# Very-long-chain 3-oxoacyl-CoA reductase 1 (KCR1), Arabidopsis thaliana

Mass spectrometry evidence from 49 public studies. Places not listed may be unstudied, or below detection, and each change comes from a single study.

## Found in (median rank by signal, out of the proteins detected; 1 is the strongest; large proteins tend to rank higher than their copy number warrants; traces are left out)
- dry seed | no. 370 of 2800 (1 study)
- seed | no. 510 of 4400 (2 studies, 430 to 580)
- root | no. 990 of 5700 (6 studies, 420 to 1700)
- leaf epidermis | no. 1100 of 3700 (1 study)
- whole plant | no. 1300 of 4600 (5 studies, 990 to 3200)
- leaf epidermis (Arabidopsis thaliana with Fusarium graminearum) | no. 1200 of 3600 (1 study)
- seedling | no. 1300 of 4000 (15 studies, middle half 940 to 1400)
- shoot | no. 1400 of 4400 (5 studies, 1000 to 2900)
- leaf | no. 1400 of 3100 (5 studies, 1000 to 1700)
- rosette | no. 1500 of 3800 (3 studies, 840 to 1900)
- cultured cells | no. 1500 of 3500 (3 studies, 790 to 2100)
- embryo | no. 1200 of 1900 (1 study)
- seedling (Arabidopsis thaliana with Actinacidiphila bryophytorum) | no. 1600 of 2400 (1 study)
- cell suspension culture | no. 2300 of 4800 (1 study)

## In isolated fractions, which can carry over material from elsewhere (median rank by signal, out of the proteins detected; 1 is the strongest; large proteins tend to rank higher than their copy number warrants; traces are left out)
- seed, polysomes | no. 200 of 5300 (1 study)
- root, plasma membrane | no. 310 of 4800 (1 study)
- inflorescence, nuclei-enriched extract | no. 300 of 3200 (1 study)
- seed, monosomes | no. 490 of 6300 (1 study)
- chloroplasts | no. 550 of 3700 (1 study)
- leaf nuclei, nuclear extract | no. 450 of 1600 (1 study)

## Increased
- G. diazotrophicus PAL5 volatiles (21 days) vs no volatiles — roots of Arabidopsis thaliana seedlings — 1.7x (n=3)
- rof1 rof2 double mutant vs wild type, both at 22 °C — rof1 rof2 double mutant Arabidopsis thaliana seedlings vs wild-type Arabidopsis thaliana seedlings — 1.7x (n=3)

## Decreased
- var1-1 mutant vs wild type, under cold stress at 12 °C — whole Arabidopsis thaliana plants — 1.6x (n=3)
- carbon starvation vs control with carbon — Arabidopsis thaliana Col-0 plants — 1.7x (n=4)
- nitrogen starvation vs control with nitrogen, in atg7 knockout — Arabidopsis thaliana plants — 1.9x (n=4)